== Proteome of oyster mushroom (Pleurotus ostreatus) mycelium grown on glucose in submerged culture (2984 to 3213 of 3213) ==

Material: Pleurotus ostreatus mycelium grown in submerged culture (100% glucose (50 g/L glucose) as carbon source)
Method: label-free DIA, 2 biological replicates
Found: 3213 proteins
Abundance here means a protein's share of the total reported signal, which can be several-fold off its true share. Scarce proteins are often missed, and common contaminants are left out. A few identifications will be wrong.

Pal1-domain-containing protein (PLEOSDRAFT_1075103): 11 ppm; Snf7-domain-containing protein (PLEOSDRAFT_50079): 11 ppm; FHA domain-containing protein (PLEOSDRAFT_1045188): 11 ppm; Acyl-CoA desaturase (PLEOSDRAFT_1050437): 11 ppm; NAD(P)-binding protein (PLEOSDRAFT_1064172): 11 ppm; THUMP domain-containing protein (PLEOSDRAFT_174572): 11 ppm; TRAPPC10 domain-containing protein (PLEOSDRAFT_48459): 11 ppm; Polyketide_cyc domain-containing protein (PLEOSDRAFT_1079220): 11 ppm; AFG1 family mitochondrial ATPase (PLEOSDRAFT_1103551): 11 ppm; L domain-like protein (PLEOSDRAFT_1020211): 11 ppm; Xanthine/uracil permease (PLEOSDRAFT_1060164): 11 ppm; La-related protein 6 (PLEOSDRAFT_1083882): 11 ppm; CAF1C_H4-bd domain-containing protein (PLEOSDRAFT_1111643): 11 ppm.
Polyadenylation factor subunit 2 (PLEOSDRAFT_13362): 11 ppm; Uncharacterized protein (PLEOSDRAFT_1049645): 11 ppm; Uroporphyrinogen-III synthase (PLEOSDRAFT_1079082): 11 ppm; DH domain-containing protein (PLEOSDRAFT_1035806): 11 ppm; Uncharacterized protein (PLEOSDRAFT_1101454): 11 ppm; Dopey_N domain-containing protein (PLEOSDRAFT_1102291): 11 ppm; Glutaminase (PLEOSDRAFT_1088869): 11 ppm; Inositol-1-monophosphatase (PLEOSDRAFT_1037669): 11 ppm; Glycoside hydrolase family 55 protein (PLEOSDRAFT_37178): 11 ppm; PX domain-containing protein (PLEOSDRAFT_1040387): 11 ppm; Exocyst complex component Sec8 (PLEOSDRAFT_1111621): 11 ppm; FMN hydroxy acid dehydrogenase domain-containing protein (PLEOSDRAFT_1094185): 11 ppm; Alpha-1,6-mannosyltransferase (PLEOSDRAFT_1113651): 11 ppm.
DUF1014-domain-containing protein (PLEOSDRAFT_1061672): 11 ppm; Lipoyl(octanoyl) transferase (PLEOSDRAFT_1092099): 11 ppm; EST1_DNA_bind domain-containing protein (PLEOSDRAFT_1091269): 11 ppm; UPF0020 domain-containing protein (PLEOSDRAFT_1065123): 11 ppm; RRM domain-containing protein (PLEOSDRAFT_1053317): 11 ppm; ACB domain-containing protein (PLEOSDRAFT_1075883): 11 ppm; Cytochrome P450 (PLEOSDRAFT_1041292): 11 ppm; Sodium/calcium exchanger protein-domain-containing protein (PLEOSDRAFT_40690): 11 ppm; RNA-dependent RNA polymerase (PLEOSDRAFT_1041769): 11 ppm; CID domain-containing protein (PLEOSDRAFT_1041642): 11 ppm; 5-aminolevulinate synthase, mitochondrial (PLEOSDRAFT_1112093): 11 ppm; Isochorismatase domain-containing protein (PLEOSDRAFT_53288): 11 ppm; Transmembrane protein (PLEOSDRAFT_174284): 11 ppm.
Bulb-type lectin domain-containing protein (PLEOSDRAFT_161080): 11 ppm; RING-type domain-containing protein (PLEOSDRAFT_1073316): 10 ppm; Epimerase domain-containing protein (PLEOSDRAFT_1089767): 10 ppm; Holocytochrome c-type synthase (PLEOSDRAFT_37208): 10 ppm; Transcription initiation factor IIA subunit 2 (PLEOSDRAFT_1089156): 10 ppm; DENN domain-containing protein (PLEOSDRAFT_1027457): 10 ppm; NmrA domain-containing protein (PLEOSDRAFT_171939): 10 ppm; Glucanase (PLEOSDRAFT_48333): 10 ppm; DUF3421 domain-containing protein (PLEOSDRAFT_1091945): 10 ppm; Zn(2)-C6 fungal-type domain-containing protein (PLEOSDRAFT_61458): 10 ppm; PRP3-domain-containing protein (PLEOSDRAFT_36069): 10 ppm; MFS general substrate transporter (PLEOSDRAFT_1059214): 10 ppm; WD_REPEATS_REGION domain-containing protein (PLEOSDRAFT_1047257): 10 ppm.
Phenylacetyl-CoA ligase (PLEOSDRAFT_1051346): 10 ppm; F-box domain-containing protein (PLEOSDRAFT_1095305): 10 ppm; Kinase-like protein (PLEOSDRAFT_1104424): 10 ppm; DNA mismatch repair protein (PLEOSDRAFT_1100597): 10 ppm; Oxidored_FMN domain-containing protein (PLEOSDRAFT_1108153): 10 ppm; Inosine triphosphate pyrophosphatase (PLEOSDRAFT_1076441): 10 ppm; B30.2/SPRY domain-containing protein (PLEOSDRAFT_1094065): 10 ppm; TRP domain-containing protein (PLEOSDRAFT_1055618): 10 ppm; RPOLD domain-containing protein (PLEOSDRAFT_28723): 10 ppm; P-loop containing nucleoside triphosphate hydrolase protein (PLEOSDRAFT_1039866): 9.9 ppm; ER-golgi trafficking TRAPP I complex 85 kDa subunit-domain-containing protein (PLEOSDRAFT_1027421): 9.9 ppm; Fork-head domain-containing protein (PLEOSDRAFT_1029614): 9.9 ppm; Reverse transcriptase domain-containing protein (PLEOSDRAFT_1087808): 9.8 ppm.
CENP-V/GFA domain-containing protein (PLEOSDRAFT_1063234): 9.8 ppm; FCP1 homology domain-containing protein (PLEOSDRAFT_1110534): 9.8 ppm; Piwi domain-containing protein (PLEOSDRAFT_21640): 9.8 ppm; Pantothenate kinase (PLEOSDRAFT_1063147): 9.8 ppm; FAD_binding_3 domain-containing protein (PLEOSDRAFT_1078806): 9.8 ppm; HTH APSES-type domain-containing protein (PLEOSDRAFT_1113160): 9.7 ppm; P-loop containing nucleoside triphosphate hydrolase protein (PLEOSDRAFT_1110642): 9.7 ppm; J domain-containing protein (PLEOSDRAFT_1109490): 9.7 ppm; TMEM135_C_rich domain-containing protein (PLEOSDRAFT_1076457): 9.7 ppm; Gelsolin (PLEOSDRAFT_1104714): 9.6 ppm; UDENN domain-containing protein (PLEOSDRAFT_1062011): 9.6 ppm; Ricin B-type lectin domain-containing protein (PLEOSDRAFT_1085824): 9.5 ppm; Erg28-like protein (PLEOSDRAFT_161310): 9.5 ppm.
P-loop containing nucleoside triphosphate hydrolase protein (PLEOSDRAFT_1075052): 9.5 ppm; WD_REPEATS_REGION domain-containing protein (PLEOSDRAFT_1077750): 9.3 ppm; IU_nuc_hydro domain-containing protein (PLEOSDRAFT_1103735): 9.3 ppm; Isomerase YbhE (PLEOSDRAFT_1048986): 9.3 ppm; TPR_REGION domain-containing protein (PLEOSDRAFT_1040663): 9.2 ppm; VPS9 domain-containing protein (PLEOSDRAFT_31190): 9.2 ppm; Autophagy-related protein 9 (PLEOSDRAFT_1091457): 9.2 ppm; PKS_ER domain-containing protein (PLEOSDRAFT_1060792): 9.1 ppm; Uncharacterized protein (PLEOSDRAFT_1091305): 9.1 ppm; Cytochrome P450 (PLEOSDRAFT_1046114): 9.1 ppm; DUF4470 domain-containing protein (PLEOSDRAFT_1034860): 9.1 ppm; USP domain-containing protein (PLEOSDRAFT_1043620): 9 ppm; UPF0029 domain-containing protein (PLEOSDRAFT_1112909): 9 ppm.
Amidohydro-rel domain-containing protein (PLEOSDRAFT_1048816): 9 ppm; Thiamine thiazole synthase (PLEOSDRAFT_1057999): 9 ppm; Aldo_ket_red domain-containing protein (PLEOSDRAFT_1104233): 8.9 ppm; Integrase_H2C2 domain-containing protein (PLEOSDRAFT_1041663): 8.9 ppm; CNH domain-containing protein (PLEOSDRAFT_1088566): 8.8 ppm; Peroxisomal membrane protein PMP22 (PLEOSDRAFT_1111600): 8.8 ppm; BTB domain-containing protein (PLEOSDRAFT_154375): 8.8 ppm; SDR family oxidoreductase (PLEOSDRAFT_1106260): 8.8 ppm; Phenylalanine ammonia-lyase (PLEOSDRAFT_173727): 8.7 ppm; Mannose-6-phosphate isomerase (PLEOSDRAFT_176632): 8.7 ppm; Sec63-domain-containing protein (PLEOSDRAFT_1064001): 8.7 ppm; E3 SUMO-protein ligase pli1 (PLEOSDRAFT_173074): 8.6 ppm; GTP-binding protein rhoA (PLEOSDRAFT_1060354): 8.6 ppm.
Protein HGH1 homolog (PLEOSDRAFT_51363): 8.5 ppm; Ribosome biogenesis protein ERB1 (ERB1): 8.5 ppm; Glycoside hydrolase family 55 protein (PLEOSDRAFT_1061484): 8.5 ppm; C2 domain-containing protein (PLEOSDRAFT_1092859): 8.5 ppm; CCHC-type domain-containing protein (PLEOSDRAFT_48543): 8.5 ppm; Nudix hydrolase domain-containing protein (PLEOSDRAFT_20452): 8.5 ppm; Superoxide dismutase (SOD1): 8.5 ppm; alpha-1,2-Mannosidase (PLEOSDRAFT_1035761): 8.5 ppm; MFS domain-containing protein (PLEOSDRAFT_1094871): 8.4 ppm; Acetyl-CoA synthetase-like protein (PLEOSDRAFT_1092227): 8.4 ppm; Sulfhydryl oxidase (PLEOSDRAFT_1041901): 8.4 ppm; Mitochondrial ATPase complex subunit ATP10 (PLEOSDRAFT_1035043): 8.3 ppm; PKS_ER domain-containing protein (PLEOSDRAFT_1035368): 8.2 ppm.
1-phosphatidylinositol 4-kinase (PLEOSDRAFT_1051885): 8.2 ppm; Cystathionine gamma-lyase (PLEOSDRAFT_1090897): 8.1 ppm; Glutamate--cysteine ligase (PLEOSDRAFT_1093353): 8.1 ppm; Phosphoglycerate mutase-like protein (PLEOSDRAFT_62372): 8.1 ppm; OTU domain-containing protein (PLEOSDRAFT_1029988): 8.1 ppm; ARM repeat-containing protein (PLEOSDRAFT_1054366): 8 ppm; Spindle pole body component (PLEOSDRAFT_1079473): 8 ppm; FMN hydroxy acid dehydrogenase domain-containing protein (PLEOSDRAFT_1043851): 7.9 ppm; Ribosomal protein S13 (PLEOSDRAFT_22289): 7.9 ppm; Pescadillo homolog (NOP7): 7.9 ppm; PH-response transcription factor pacC/RIM101 (PLEOSDRAFT_1054163): 7.9 ppm; Sulfate adenylyltransferase (MET3): 7.9 ppm; DNA helicase (PLEOSDRAFT_1047729): 7.8 ppm.
Mitochondrial inner membrane protein OXA1L (PLEOSDRAFT_1098009): 7.8 ppm; Mitochondrial pyruvate carrier (PLEOSDRAFT_1089511): 7.7 ppm; C3H1-type domain-containing protein (PLEOSDRAFT_1038930): 7.7 ppm; Diaminopimelate epimerase-like protein (PLEOSDRAFT_1092477): 7.7 ppm; Ubiquitin carboxyl-terminal hydrolase (PLEOSDRAFT_25197): 7.6 ppm; GTP-binding protein (PLEOSDRAFT_41380): 7.6 ppm; G-patch domain-containing protein (PLEOSDRAFT_1066327): 7.6 ppm; Protein kinase domain-containing protein (PLEOSDRAFT_1057179): 7.5 ppm; DJ-1_PfpI domain-containing protein (PLEOSDRAFT_1035376): 7.3 ppm; Metalloprotease (PLEOSDRAFT_1092788): 7.3 ppm; Carboxylic ester hydrolase (PLEOSDRAFT_1068771): 7.2 ppm; Vac14_Fig4_bd domain-containing protein (PLEOSDRAFT_1112417): 7.2 ppm; Lipase_3 domain-containing protein (PLEOSDRAFT_1032173): 7.1 ppm.
Cwf15/Cwc15 cell cycle control protein (PLEOSDRAFT_1077236): 7 ppm; Ig-like domain-containing protein (PLEOSDRAFT_1075358): 6.9 ppm; TYR_PHOSPHATASE_2 domain-containing protein (PLEOSDRAFT_1095617): 6.9 ppm; F-box domain-containing protein (PLEOSDRAFT_1046088): 6.8 ppm; PQ loop repeat protein (PLEOSDRAFT_1093849): 6.8 ppm; Altered inheritance of mitochondria protein 5, mitochondrial (PLEOSDRAFT_42887): 6.8 ppm; Methyltransf_2 domain-containing protein (PLEOSDRAFT_157468): 6.7 ppm; Myb-like domain-containing protein (PLEOSDRAFT_1094324): 6.7 ppm; RNase_PH domain-containing protein (PLEOSDRAFT_1048836): 6.7 ppm; SET domain-containing protein (PLEOSDRAFT_159309): 6.6 ppm; RNA polymerase II transcription factor B subunit 3 (PLEOSDRAFT_1033376): 6.6 ppm; [RNA-polymerase]-subunit kinase (PLEOSDRAFT_1093880): 6.4 ppm; Rab-GAP TBC domain-containing protein (PLEOSDRAFT_1090773): 6.3 ppm.
DUF1421 multi-domain protein (PLEOSDRAFT_163823): 6.3 ppm; Methyltransf_2 domain-containing protein (PLEOSDRAFT_1058320): 6.2 ppm; DNA polymerase (PLEOSDRAFT_1105655): 6.2 ppm; GMC_OxRdtase_N domain-containing protein (PLEOSDRAFT_1098824): 6.2 ppm; NMO domain-containing protein (PLEOSDRAFT_1087944): 6.2 ppm; t-SNARE coiled-coil homology domain-containing protein (PLEOSDRAFT_175704): 6.1 ppm; PKS_ER domain-containing protein (PLEOSDRAFT_1078033): 6.1 ppm; USP domain-containing protein (PLEOSDRAFT_1032999): 6 ppm; GAF domain-containing protein (PLEOSDRAFT_1076640): 6 ppm; Lysozyme (PLEOSDRAFT_1046899): 6 ppm; PhoD_2 domain-containing protein (PLEOSDRAFT_1032720): 5.9 ppm; Ubiquitin-like domain-containing protein (PLEOSDRAFT_50988): 5.9 ppm; PPR_long domain-containing protein (PLEOSDRAFT_1092710): 5.8 ppm.
Protein transport protein sec16 (PLEOSDRAFT_1033736): 5.8 ppm; Histidine kinase (PLEOSDRAFT_1052949): 5.8 ppm; RNI-like protein (PLEOSDRAFT_1047428): 5.7 ppm; Reverse transcriptase domain-containing protein (PLEOSDRAFT_50685): 5.7 ppm; Adenylate kinase isoenzyme 6 homolog (PLEOSDRAFT_1101641): 5.7 ppm; Lactamase_B domain-containing protein (PLEOSDRAFT_1089579): 5.6 ppm; Pentatricopeptide repeat protein (PLEOSDRAFT_1090334): 5.6 ppm; VWFA domain-containing protein (PLEOSDRAFT_1060441): 5.6 ppm; tRNA N6-adenosine threonylcarbamoyltransferase (KAE1): 5.5 ppm; Ribosomal_S7 domain-containing protein (PLEOSDRAFT_1088048): 5.5 ppm; DOPA-like domain-containing protein (PLEOSDRAFT_1043428): 5.5 ppm; DUF1640-domain-containing protein (PLEOSDRAFT_1071763): 5.4 ppm; PKS_ER domain-containing protein (PLEOSDRAFT_1109146): 5.4 ppm.
RNA polymerase II subunit A C-terminal domain phosphatase (PLEOSDRAFT_1092516): 5.3 ppm; Inositol-pentakisphosphate 2-kinase (PLEOSDRAFT_1032301): 5.2 ppm; WD_REPEATS_REGION domain-containing protein (PLEOSDRAFT_1063131): 5.2 ppm; NMO domain-containing protein (PLEOSDRAFT_1066212): 5.2 ppm; Secreted protein (PLEOSDRAFT_1090489): 5.2 ppm; Zn(2)-C6 fungal-type domain-containing protein (PLEOSDRAFT_1111862): 5 ppm; DUF4159 domain-containing protein (PLEOSDRAFT_1075438): 5 ppm; DUF3591 domain-containing protein (PLEOSDRAFT_1075232): 4.9 ppm; ATP-NAD kinase (PLEOSDRAFT_28785): 4.9 ppm; CDP-diacylglycerol--serine O-phosphatidyltransferase (PLEOSDRAFT_1069395): 4.9 ppm; DUF1996 domain-containing protein (PLEOSDRAFT_1085920): 4.8 ppm; Conserved oligomeric Golgi complex subunit 4 (PLEOSDRAFT_60704): 4.7 ppm; 6-phosphogluconate dehydrogenase C-terminal domain-like protein (PLEOSDRAFT_1073226): 4.7 ppm.
Condensin complex subunit 1 (PLEOSDRAFT_1053081): 4.7 ppm; Onanonoxo-7-onima-8-eninoihtemlysoneda (PLEOSDRAFT_1047567): 4.5 ppm; Beta-mannosidase (PLEOSDRAFT_61779): 4.5 ppm; PB1 domain-containing protein (PLEOSDRAFT_1089417): 4.4 ppm; Carn_acyltransf domain-containing protein (PLEOSDRAFT_163963): 4.3 ppm; GPN-loop GTPase 3 (PLEOSDRAFT_1083044): 4.2 ppm; SurE domain-containing protein (PLEOSDRAFT_1053937): 4.2 ppm; Beta-N-acetylhexosaminidase (PLEOSDRAFT_1064686): 4.1 ppm; Peptidase A1 domain-containing protein (PLEOSDRAFT_1049564): 4.1 ppm; PH domain-containing protein (PLEOSDRAFT_1062174): 4 ppm; Ras GTPase-activating protein gap-2 (PLEOSDRAFT_49472): 3.9 ppm; DNL-type domain-containing protein (PLEOSDRAFT_1043783): 3.9 ppm; FAD-binding PCMH-type domain-containing protein (PLEOSDRAFT_1091801): 3.8 ppm.
Laccase (LACC6): 3.6 ppm; Geranylgeranyl transferase type-2 subunit alpha (PLEOSDRAFT_164195): 3.6 ppm; Carbonic anhydrase (PLEOSDRAFT_1101437): 3.2 ppm; C2H2-type zinc finger transcription factor (PLEOSDRAFT_1016980): 3.2 ppm; Glycoside hydrolase family 43 protein (PLEOSDRAFT_1074766): 3.1 ppm; Sulfite oxidase (PLEOSDRAFT_1078668): 3 ppm; HET domain-containing protein (PLEOSDRAFT_1079552): 3 ppm; Actin-related protein 8 (PLEOSDRAFT_1043743): 2.8 ppm; Cytochrome P450 (PLEOSDRAFT_1052853): 2.8 ppm; Extracellular metalloproteinase (PLEOSDRAFT_1078971): 2.8 ppm; AAA domain-containing protein (PLEOSDRAFT_1031717): 2.8 ppm; Uds1 domain-containing protein (PLEOSDRAFT_1093099): 2.6 ppm; 6-phosphogluconolactonase (PLEOSDRAFT_1062579): 2.6 ppm.
t-SNARE coiled-coil homology domain-containing protein (PLEOSDRAFT_26415): 2.3 ppm; Glucanase (PLEOSDRAFT_1038048): 2.1 ppm; Carbohydrate esterase family 15 protein (PLEOSDRAFT_1086797): 2.1 ppm; Uncharacterized protein (PLEOSDRAFT_1092880): 1.8 ppm; DUF221-domain-containing protein (PLEOSDRAFT_1074367): 1.6 ppm; P-loop containing nucleoside triphosphate hydrolase protein (PLEOSDRAFT_1076603): 1.2 ppm; Zf-C2HE domain-containing protein (PLEOSDRAFT_1074505): 1.1 ppm; Cation_ATPase_N domain-containing protein (PLEOSDRAFT_1063536): 1.1 ppm; Secreted protein (PLEOSDRAFT_1108717): 0.84 ppm.